Eukaryotic translation initiation factor 3 subunit D (RHTO_07088), Rhodotorula toruloides

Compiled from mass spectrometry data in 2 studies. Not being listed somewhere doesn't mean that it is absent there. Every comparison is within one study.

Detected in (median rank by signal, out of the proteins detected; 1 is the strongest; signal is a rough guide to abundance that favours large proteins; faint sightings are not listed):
cultured cells | #370 of 3000 (2 studies)

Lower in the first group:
120 h stationary phase vs 48 h exponential phase, in Rhodotorula toruloides cells grown on xylose in batch bioreactors: 2-fold (n=3)
168 h late stationary phase vs 48 h exponential phase, in Rhodotorula toruloides cells grown on xylose in batch bioreactors: 2.1-fold (n=3)